# PDE4D (3',5'-cyclic-AMP phosphodiesterase 4D), Homo sapiens [Q08499]

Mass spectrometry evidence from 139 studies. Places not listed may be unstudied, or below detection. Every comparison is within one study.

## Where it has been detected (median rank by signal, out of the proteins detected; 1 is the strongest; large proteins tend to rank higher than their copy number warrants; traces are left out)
* A549 cells (Homo sapiens with Influenza B virus): rank 140 of 5300 (1 study)
* JSQ-3 cells: rank 260 of 3300 (1 study)
* Kasumi-1 cells: rank 400 of 4500 (1 study)
* pancreatic stroma: rank 510 of 5300 (1 study)
* OCI-AML3 cells: rank 590 of 4300 (1 study)
* SQ20B cells: rank 530 of 3200 (1 study)
* SCC61 cells: rank 680 of 3300 (1 study)
* exocrine pancreas parenchyma: rank 1100 of 5900 (1 study)
* UPMM3 cells: rank 900 of 3200 (1 study)
* RERF-LC-KJ cells: rank 950 of 3300 (1 study)
* A549 cells (Homo sapiens with Simian adenovirus Y25 with Severe acute respiratory syndrome coronavirus 2): rank 1600 of 6400 (1 study)
* iPSC-derived retinal pigment epithelium: rank 1800 of 7600 (1 study)
* A549-hACE2 cells: rank 1700 of 6700 (1 study)
* A549-hACE2 cells (Homo sapiens with Severe acute respiratory syndrome coronavirus 2): rank 1800 of 6700 (1 study)
* MFM223 and MDA-MB-231 cells: rank 2000 of 6900 (1 study)
* prefrontal cortex: rank 2300 of 8500 (1 study)
* cancer cell lines: rank 2200 of 7300 (1 study)
* cortical organoids: rank 2100 of 6100 (1 study)
* neutrophils: rank 1500 of 2900 (1 study)
* NCI-H1568 cells: rank 2400 of 7200 (1 study)
* ovarian clear cell carcinoma cells: rank 2200 of 6100 (1 study)
* Ramos cells: rank 2100 of 4600 (2 studies, 470 to 3700)
* white matter: rank 2500 of 6900 (1 study)
* sperm: rank 2200 of 5000 (3 studies, 2000 to 5600)
* A2780 cells: rank 2800 of 7600 (2 studies, 1600 to 4000)
* OMM2.5 cells: rank 1900 of 3400 (1 study)
* A549 cells (Homo sapiens with Influenza A virus): rank 2700 of 7100 (4 studies, 460 to 5200)
* mesenchymal stem cells: rank 2600 of 6300 (1 study)
* cervical squamous cell carcinoma cells: rank 2700 of 6300 (1 study)
* frontal cortex: rank 1900 of 3300 (1 study)
* hippocampal graft (Homo sapiens with Mus musculus): rank 3000 of 7600 (1 study)
* midbrain organoids: rank 2700 of 6300 (1 study)
* colorectal tumor: rank 3400 of 10000 (1 study)
* SaOS-2 cells: rank 2900 of 7000 (1 study)
* urothelial cells: rank 3100 of 7500 (1 study)
* hippocampus: rank 2400 of 4500 (2 studies, 2300 to 2600)
* LM3 cells: rank 2700 of 5300 (1 study)
* urothelial cells (Homo sapiens with BK polyomavirus): rank 3200 of 7500 (1 study)
* melanoma: rank 3200 of 7400 (2 studies, 2000 to 4300)
* UPMM2 cells: rank 2100 of 3000 (1 study)
* A549-ACE2 cells (Homo sapiens with Severe acute respiratory syndrome coronavirus 2): rank 3000 of 6000 (2 studies, 2100 to 3800)
* medulloblastoma: rank 3400 of 8200 (1 study)
* medulloblastoma tumor: rank 3500 of 8300 (1 study)
* temporal lobe: rank 2400 of 3800 (1 study)
* A549 cells: rank 3200 of 7100 (18 studies, middle half 2500 to 3900)
* SK-BR-3 cells: rank 2900 of 5700 (2 studies, 2100 to 3800)
* colon mucosa: rank 2500 of 4200 (1 study)
* femoral artery: rank 2400 of 3600 (1 study)
* DLD-1 cells: rank 3300 of 6600 (3 studies, 2600 to 5300)
* temporal cortex: rank 2800 of 4800 (2 studies, 2600 to 3000)
* A549-ACE2 cells: rank 3100 of 6000 (2 studies, 2300 to 4000)
* Ewing sarcoma cells: rank 3500 of 7300 (1 study)
* skeletal muscle: rank 2900 of 4900 (2 studies, 2400 to 3400)
* lentoid bodies: rank 3800 of 8700 (1 study)
* cultured breast cell line: rank 3400 of 6900 (1 study)
* dermal microvascular endothelial cells: rank 3400 of 6500 (1 study)
* cerebral cortex: rank 3100 of 5500 (2 studies, 2800 to 3500)
* lung tumor: rank 3500 of 6800 (2 studies, 3200 to 3900)
* SW620 cells: rank 4100 of 7900 (1 study)
* endothelial cells: rank 3000 of 4300 (1 study)
* renal proximal tubular epithelial cells (Homo sapiens with BK polyomavirus): rank 4000 of 7500 (1 study)
* DAOY cells: rank 3600 of 5900 (2 studies, 2800 to 4300)
* 1321N1 cells: rank 4800 of 11000 (1 study)
* renal proximal tubular epithelial cells: rank 4100 of 7500 (1 study)
* iPSC-derived neurons: rank 4100 of 7600 (2 studies, 4100 to 4200)
* D283 Med cells: rank 4700 of 9600 (1 study)
* heart left ventricle: rank 4000 of 6800 (2 studies, 3700 to 4300)
* MCF7 cells: rank 3800 of 5800 (2 studies, 2200 to 5400)
* HUVEC: rank 4000 of 6500 (1 study)
* SW480 cells: rank 4500 of 8200 (4 studies, 4100 to 6000)
* A549 cells (Homo sapiens with Human adenovirus C serotype 5): rank 3700 of 5600 (1 study)
* right atrium: rank 3600 of 5200 (1 study)
* PSN1 cells: rank 4800 of 8900 (1 study)
* MCF10A cells: rank 4600 of 8300 (2 studies, 4000 to 5200)
* myocardium: rank 3900 of 6000 (1 study)
* cardiac endothelial cells: rank 4700 of 8400 (1 study)
* A549-ACE2 cells (Homo sapiens with Severe acute respiratory syndrome-related coronavirus): rank 3900 of 5700 (1 study)
* AsPC-1 cells: rank 4200 of 6700 (1 study)
* K029A cells: rank 4300 of 6600 (1 study)
* pancreatic neuroendocrine neoplasm: rank 4600 of 7000 (1 study)
* prostate cancer cells: rank 5500 of 9600 (1 study)
* lung endothelial cells: rank 5100 of 8500 (1 study)
* patient-derived tumoroids: rank 4600 of 6600 (1 study)
* blood outgrowth endothelial cells: rank 5200 of 8300 (1 study)
* liver endothelial cells: rank 5300 of 8400 (1 study)
* endothelial colony forming cells: rank 5300 of 8300 (1 study)
* lung: rank 5800 of 9800 (2 studies, 4400 to 7300)
* MEL202 R625G-DEG cells: rank 5300 of 7900 (1 study)
* SH-SY5Y cells: rank 5200 of 7500 (5 studies, 610 to 6700)
* SK-MEL-28 cells: rank 6300 of 11000 (1 study)
* kidney endothelial cells: rank 5700 of 8500 (1 study)
* TT cells: rank 5600 of 8100 (1 study)
* LS180 cells: rank 6700 of 11000 (1 study)
* HEK293 cells: rank 7300 of 11000 (1 study)

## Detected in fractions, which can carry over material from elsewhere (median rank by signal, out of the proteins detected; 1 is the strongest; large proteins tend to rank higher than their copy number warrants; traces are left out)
* angular gyrus, sarkosyl-insoluble fraction: rank 1100 of 4000 (1 study)

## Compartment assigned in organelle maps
* cytosol: iPSC-CMs, A549 cells

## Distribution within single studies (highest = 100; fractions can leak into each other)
* thyroid cancer cells 100, soft tissue cancer cell lines 97, pancreas cancer cell lines 89, large intestine cancer cell lines 86, down to bone cancer cell lines 29
* SK-BR-3 cells 100, HCC70 cells 40, BT-549 cells 30, HCC1569 cells 25, down to MCF7 cells 14
* SUM185PE cells 100, BT-549 cells 73, HCC2157 cells 57, MDA-MB-231 cells 55, down to MDA-MB-453 cells 44
* A375 cells 100, SH-4 cells 61, RPMI-7951 cells 54, G-361 cells 47, down to SK-MEL-1 cells 43
* ALL-PO cells 100, MOLT-17 cells 52, HAL-01 cells 50, COG-LL-355h cells 36, down to NALM-16 cells 4
* stromal vascular fraction 100, white adipose tissue 35, adipocytes 27
* A549 cells 100, MCF7 cells 6, HepG2 cells 4, U2OS cells 3, down to Jurkat cells 1

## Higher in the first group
* riboflavin-deficient vs 1 µM riboflavin medium, 144 h [human A375 melanoma cells]: 1.8× (n=5)
* SARS-CoV-2 infection (24 h) vs mock [human Calu-3 cells]: 1.5× (n=3)
* cortical organoids (IDMA medium) vs undifferentiated iPSCs [10-week cortical organoids differentiated from human induced pluripotent stem cells vs human induced pluripotent stem cells (UCLiOO017-A-1 line)]: quantified only in IDMA organoid (n=3)
* cortical organoids (BrainPhys medium) vs undifferentiated iPSCs [10-week cortical organoids differentiated from human induced pluripotent stem cells vs human induced pluripotent stem cells (UCLiOO017-A-1 line)]: quantified only in BrainPhys organoid (n=3)
* 14 days of differentiation (PBS) vs undifferentiated [human neural stem cells differentiated in culture for 14 days vs human neural stem cells in culture]: quantified only in PBS (n=3)
* miR-34a vs negative control siRNA [human HEK293T cells]: 1.6× (n=5)
* abasic-modified miR-34a vs negative control siRNA [human HEK293T cells]: 1.6× (n=5)
* day 7 of neuronal induction vs undifferentiated iPSCs [human iPSC-derived cells carrying doxycycline-inducible NGN2, cultured feeder-free]: quantified only in Day 7 neurons (n=3)
* day 14 of neuronal induction vs undifferentiated iPSCs [human iPSC-derived cells carrying doxycycline-inducible NGN2, cultured feeder-free]: quantified only in Day 14 neurons (n=3)
* day 60 vs day 5 of maturation, wild type [human iPSC-derived cardiomyocytes]: 6× (n=3)
* day 60 vs day 5 of maturation, cTnC D65A mutant [human iPSC-derived cardiomyocytes]: 42× (n=3)
* iPSC-derived endothelial cells (day 21) vs undifferentiated iPSCs [human iPSC-derived endothelial cells vs human induced pluripotent stem cells]: quantified only in iEC (n=3)
* day 17 of differentiation vs day 0 [human induced pluripotent stem cells differentiated into keratinocytes in culture]: quantified only in Day 17 (n=5)
* passage 0 vs day 17 of differentiation [human induced pluripotent stem cells differentiated into keratinocytes in culture]: 2.2× (n=5)
* day 14 of neuronal differentiation vs undifferentiated iPSCs [human KOLF2.1J iPSCs differentiated into neurons in culture]: quantified only in day 14 (n=5)
* day 21 of neuronal differentiation vs undifferentiated iPSCs [human KOLF2.1J iPSCs differentiated into neurons in culture]: quantified only in day 21 (n=5)
* day 28 of neuronal differentiation vs undifferentiated iPSCs [human KOLF2.1J iPSCs differentiated into neurons in culture]: quantified only in day 28 (n=5)
* A-83-01 vs no inhibitor, both with TGFb [human LX2 hepatic stellate cells]: 1.6× (n=3)
* 25% cell-free amniotic fluid vs none, both with TGFb [human LX2 hepatic stellate cells]: 1.8× (n=3)
* TGF-β1 (10 days) vs untreated [human MCF10A cells]: 1.6× (n=2)
* signet ring carcinoma cells vs non-cancerous epithelial cells [laser-microdissected cells from formalin-fixed prostate tissue of a patient with signet ring cell carcinoma]: 2.1× (n=3)

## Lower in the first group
* cerebral amyloid angiopathy vs non-demented controls (Braak 0-3) [frontal cortex tissue homogenates from human donors]: 1.5× (n=5)
* chronic BRAF-inhibitor resistant vs parental, both DMSO-treated [human K029A melanoma cells]: 4.2× (n=3)
* LNCaP prostate cancer cells vs benign RWPE-1 cells, both in MEM [human LNCaP prostate cancer cells vs human RWPE-1 benign prostate epithelial cells]: 3.5× (n=3)
* cisplatin-resistant vs cisplatin-sensitive [human MDA-MB-231 triple-negative breast cancer cells]: 2.1× (n=3)
* PC3 prostate cancer cells vs benign RWPE-1 cells, both in MEM [human PC3 prostate cancer cells vs human RWPE-1 benign prostate epithelial cells]: 2.3× (n=3)
* TBXT-inhibiting DARPin D4 vs control DARPin E3_5, both with non-targeting sgRNA [human UM-Chor1 chordoma cells expressing Cas9]: quantified only in control (n=3)
* TBXT-inhibiting DARPin D4 vs control DARPin E3_5, both with IGFBP3 knockout [human UM-Chor1 chordoma cells expressing Cas9]: quantified only in IGFBP3 KO (n=3)

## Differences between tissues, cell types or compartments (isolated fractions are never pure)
* primary adipocytes vs stromal vascular fraction [Homo sapiens]: 3× lower (n=7)
* immune-enriched vs tumor-enriched cellular neighborhood [archival FFPE triple-negative breast cancer tissue, laser-microdissected cellular neighborhoods]: 2.1× lower (n=4)
* membrane/organelle fraction vs cytosol, resting cells [Homo sapiens CD4+ T cells]: 1.9× lower (n=3)
* whole adipose tissue vs stromal vascular fraction [Homo sapiens]: 2.3× lower (n=7)

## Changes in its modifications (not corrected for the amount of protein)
* S171 phosphorylation (Q08499): 10% serum (10 min) vs untreated [human HaCaT cells]: 1.7× higher (n=4)
* S174 phosphorylation (Q08499): 10% serum (10 min) vs untreated [human BT-474 cells]: 14× lower (n=4)
* S190 phosphorylation (Q08499): 10% serum (10 min) vs untreated [human ML-1 cells]: 2.2× higher (n=4)
* S255 phosphorylation (Q08499): 10% serum (10 min) vs untreated [human ML-1 cells]: 2.4× higher (n=4)
* S325 phosphorylation (Q08499): 10% serum (10 min) vs untreated [human ML-1 cells]: 6.6× lower (n=4)
* S348 phosphorylation (Q08499): MRTX1257 (72 h) vs DMSO [human NCI-H358 lung cancer cells]: 1.5× lower (n=4)
* S362 phosphorylation (Q08499): 10% serum (10 min) vs untreated [human ML-1 cells]: 1.9× higher (n=4)
* S657 phosphorylation (Q08499): 10% serum (10 min) vs untreated [human cardiac myocytes (HCM) in culture]: 20× lower (n=4)
* S715 phosphorylation (Q08499): LB-100 (4 µM, 12 h) vs untreated [human SW-480 colorectal adenocarcinoma cells]: 2× lower (n=4)
* S754 phosphorylation (Q08499): 10 µM ALGERNON (72 h) vs untreated [human U251 glioblastoma cells]: 2× lower (n=4)